# Rattus norvegicus Pgk1 – Phosphoglycerate kinase 1

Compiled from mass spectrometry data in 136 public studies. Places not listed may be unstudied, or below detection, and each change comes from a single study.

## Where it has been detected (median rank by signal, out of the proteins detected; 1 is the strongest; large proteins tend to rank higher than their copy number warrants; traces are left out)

- PC12 cells	no. 18 of 3600 (3 studies, 7 to 45)
- neurointermediate lobe of pituitary	no. 26 of 7400 (2 studies, 21 to 31)
- medial amygdala	no. 21 of 4500 (1 study)
- INS-1 cells	no. 23 of 5000 (1 study)
- frontal cortex	no. 29 of 5800 (2 studies, 23 to 35)
- cultured neuronal cells	no. 33 of 6300 (1 study)
- retina	no. 12 of 520 (2 studies, 11 to 12)
- INS-1E cells	no. 40 of 6300 (2 studies, 39 to 41)
- cardiomyocytes	no. 30 of 3500 (4 studies, 15 to 49)
- lateral septum	no. 33 of 3800 (1 study)
- right atrium	no. 41 of 5700 (1 study)
- left atrium	no. 41 of 5600 (1 study)
- skeletal muscle	no. 30 of 2600 (2 studies, 13 to 46)
- nucleus accumbens	no. 47 of 5900 (2 studies, 16 to 78)
- left ventricle	no. 45 of 5400 (1 study)
- NR8383 cells	no. 39 of 3700 (2 studies, 31 to 47)
- ependymal cells	no. 22 of 1100 (1 study)
- visual cortex	no. 29 of 1900 (1 study)
- hippocampus	no. 43 of 3800 (10 studies, middle half 33 to 55)
- plantaris muscle	no. 24 of 1100 (1 study)
- astrocytes	no. 38 of 2200 (2 studies, 28 to 47)
- NR8383 macrophages	no. 29 of 1300 (1 study)
- neocortex	no. 46 of 3300 (1 study)
- right ventricle	no. 46 of 3200 (2 studies, 43 to 50)
- cerebellar white matter	no. 60 of 4900 (1 study)
- kidney	no. 56 of 4000 (6 studies, 25 to 96)
- INS-1 832/13 cells	no. 50 of 3200 (1 study)
- brain	no. 50 of 3200 (9 studies, middle half 29 to 64)
- medial prefrontal cortex	no. 62 of 4500 (1 study)
- thymus	no. 61 of 3800 (1 study)
- heart ventricle	no. 46 of 2100 (1 study)
- gastrocnemius muscle	no. 20 of 400 (1 study)
- spinal cord	no. 78 of 5500 (4 studies, 60 to 88)
- heart left ventricle	no. 58 of 3000 (6 studies, 32 to 74)
- cerebellum molecular layer	no. 76 of 5100 (1 study)
- muscle	no. 41 of 1400 (1 study)
- spleen	no. 58 of 2600 (1 study)
- cardiac fibroblasts	no. 61 of 2800 (1 study)
- cardiomyocyte-neuron co-culture	no. 61 of 2500 (1 study)
- cochlea	no. 57 of 2000 (1 study)
- ovary	no. 63 of 2400 (1 study)
- C6 cells	no. 42 of 1100 (2 studies, 9 to 75)
- tibialis anterior muscle	no. 34 of 640 (1 study)
- trigeminal ganglion	no. 99 of 4800 (1 study)
- oligodendrocyte precursor cells	no. 86 of 3400 (1 study)
- cortical neurons	no. 92 of 3300 (2 studies, 78 to 110)
- heart	no. 74 of 2100 (14 studies, middle half 52 to 95)
- RCS cells	no. 99 of 3400 (1 study)
- spinal dorsal horn	no. 72 of 1700 (1 study)
- lung	no. 130 of 5100 (3 studies, 120 to 150)
- liver	no. 100 of 3000 (14 studies, middle half 76 to 180)
- cerebral cortex	no. 120 of 3900 (1 study)
- bone marrow mesenchymal stromal cells	no. 170 of 7300 (1 study)
- colon	no. 87 of 1800 (1 study)
- primary hepatocytes	no. 100 of 2200 (1 study)
- R28 cells	no. 190 of 4200 (1 study)
- kidney tubules	no. 230 of 5900 (1 study)
- testis	no. 160 of 3000 (4 studies, 100 to 220)
- skin	no. 85 of 780 (1 study)
- Sertoli cells	no. 220 of 4400 (1 study)
- heart primordium	no. 290 of 7200 (1 study)
- liver microtissues	no. 100 of 880 (1 study)
- submandibular gland	no. 240 of 4700 (1 study)
- prostate	no. 240 of 3900 (1 study)
- primitive heart tube	no. 360 of 7100 (1 study)
- bronchoalveolar lavage fluid	no. 97 of 470 (1 study)
- glomerulus	no. 370 of 6200 (1 study)
- urine	no. 220 of 1900 (1 study)
- cerebrospinal fluid	no. 150 of 730 (2 studies, 68 to 240)
- atrial cardiomyocytes	no. 410 of 4400 (1 study)
- saliva	no. 150 of 360 (1 study)
- periodontal ligament	no. 340 of 600 (1 study)
- blood	no. 530 of 1400 (1 study)
- spermatocytes	no. 1000 of 4300 (1 study)
- biotube graft	no. 670 of 1600 (1 study)
- spermatids	no. 1600 of 4200 (1 study)

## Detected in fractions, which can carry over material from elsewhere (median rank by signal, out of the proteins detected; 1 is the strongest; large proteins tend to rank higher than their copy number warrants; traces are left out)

- INS-1E cells, cytoplasm	no. 25 of 6800 (1 study)
- cultured neuronal cells, culture medium	no. 24 of 2900 (1 study)
- PC12 cells, culture medium	no. 22 of 1600 (2 studies, 9 to 35)
- hippocampus, synaptoneurosomes	no. 35 of 3800 (1 study)
- striatum, membranes	no. 39 of 2400 (1 study)
- frontal cortex, synaptosomes	no. 66 of 6700 (1 study)
- prefrontal cortex, non-synaptic mitochondria	no. 27 of 960 (1 study)
- NR8383 cells, culture medium	no. 19 of 450 (1 study)
- NR8383 macrophages, culture medium	no. 21 of 540 (1 study)
- prefrontal cortex, cytosol	no. 32 of 1200 (2 studies, 31 to 34)
- prefrontal cortex, synaptosol	no. 34 of 850 (1 study)
- outer renal cortex, depleted of abundant proteins	no. 46 of 1500 (1 study)
- spermatids, manchette	no. 56 of 1700 (1 study)
- C6 cells, culture medium	no. 40 of 630 (1 study)
- juxtamedullary renal cortex, depleted of abundant proteins	no. 65 of 1500 (1 study)
- hippocampus, synaptosomes	no. 80 of 2100 (1 study)
- cultured neurons, membranes	no. 99 of 2300 (1 study)
- cardiomyocytes, membranes and myofilaments	no. 79 of 1500 (1 study)
- prefrontal cortex, synaptosomes	no. 91 of 1800 (1 study)
- heart, mitochondria	no. 69 of 790 (1 study)
- neonatal ventricular myocytes, culture medium	no. 91 of 620 (1 study)
- right ventricle, mitochondria	no. 190 of 2500 (1 study)
- primary hepatocytes, culture medium	no. 120 of 720 (1 study)
- liver, microsomes	no. 330 of 5400 (1 study)
- L6 myoblasts, membranes	no. 750 of 6200 (1 study)
- INS-1E cells, nucleus	no. 2100 of 9300 (1 study)

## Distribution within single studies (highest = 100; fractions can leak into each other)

- skeletal muscle 100, heart 30, brain 21, kidney 16, down to testis 3
- skeletal muscle 100, kidney 30, lung 11, testis 7
- brain 100, kidney 93, liver 66, testis 26
- fractions of INS-1E cells: cytoplasm 100, whole 28, nucleus 1, membranes 1

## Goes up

- angiotumoroid (tumor cells plus microvascular fragments) vs microvascular fragment spheroid [angiotumoroids of primary rat breast tumor cells co-cultured with adipose-derived microvascular fragments in low-attachment culture vs spheroids of rat adipose-derived microvascular fragments grown in low-attachment culture]: 1.6-fold (n=4)
- 7-day myotubes vs undifferentiated myoblasts [membrane-enriched fraction of rat L6 myoblast cell line differentiated into myotubes]: 2.4-fold (n=3)
- 6 days of differentiation vs undifferentiated [primary oligodendrocyte precursor cells from neonatal rat cortex, differentiated in culture]: 1.9-fold (n=2)

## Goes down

- Tbx18 transduction vs GFP transduction [neonatal rat ventricular myocytes in culture]: 1.6-fold (n=5)

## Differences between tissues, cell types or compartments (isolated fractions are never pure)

- synaptic vesicle fraction vs synaptosome fraction [Rattus norvegicus brain]: 28-fold lower (n=3)
- brain vs liver [Rattus norvegicus]: 1.5-fold higher (n=3)
- C6 glioma cells vs astrocytes [Rattus norvegicus]: 2.5-fold higher (n=11)
- cardiac fibroblasts vs cardiomyocytes [Rattus norvegicus]: 2-fold lower (n=3)
- cytoplasm vs total lysate [Rattus norvegicus INS-1E cells]: 2.7-fold higher (n=3)
- membrane fraction vs total lysate [Rattus norvegicus INS-1E cells]: 70-fold lower (n=3)
- nucleus vs total lysate [Rattus norvegicus INS-1E cells]: 50-fold lower (n=3)
- kidney vs lung [Rattus norvegicus]: 3.7-fold higher (n=8, technical repeats)
- tubules vs glomeruli, after ex vivo perifusion [Rattus norvegicus]: 2.2-fold higher (n=3)
- left atrium vs left ventricle [heart tissue of rats]: 1.6-fold lower (n=3)
- lung vs kidney [Rattus norvegicus]: 2.9-fold lower (n=4)
- skeletal muscle vs liver, both fresh frozen [Rattus norvegicus]: 6.1-fold higher (n=4)
- right atrium vs right ventricle [heart tissue of rats]: 1.5-fold lower (n=3)
- skeletal muscle vs heart [Rattus norvegicus]: 4-fold higher (n=8, technical repeats)
- leg muscle vs kidney [Rattus norvegicus]: 3.7-fold higher (n=4)
- testis vs liver, both fresh frozen [Rattus norvegicus]: 2.8-fold lower (n=4)
- testis vs kidney [Rattus norvegicus]: 3.9-fold lower (n=4)
- testis vs liver [Rattus norvegicus]: 2.4-fold lower (n=3)